**ank2a, Ankyrin 2a, neuronal in Danio rerio**

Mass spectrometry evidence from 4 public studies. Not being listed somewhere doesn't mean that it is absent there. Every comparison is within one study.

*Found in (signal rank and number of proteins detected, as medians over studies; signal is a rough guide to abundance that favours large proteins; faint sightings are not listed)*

- atrium	no. 1900 of 5300 (1 study)
- ventricle	no. 2300 of 5000 (1 study)
- embryo	no. 3800 of 7700 (1 study)
- larval trunk	no. 3700 of 6800 (1 study)
- larva	no. 3700 of 6000 (1 study)